# VPS18 – Vacuolar protein sorting-associated protein 18 homolog in Gallus gallus

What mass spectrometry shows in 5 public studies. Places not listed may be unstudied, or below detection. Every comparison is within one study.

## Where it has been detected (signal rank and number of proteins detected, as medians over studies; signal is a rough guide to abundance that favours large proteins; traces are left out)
  bursa of Fabricius (Gallus gallus with Reticuloendotheliosis virus) [#2200 of 5600 (1 study)]
  brain [#2300 of 6300 (1 study)]
  DT40 cells [#3100 of 5100 (2 studies, 2700 to 3400)]
  chondrogenic micromass culture [#4000 of 5900 (1 study)]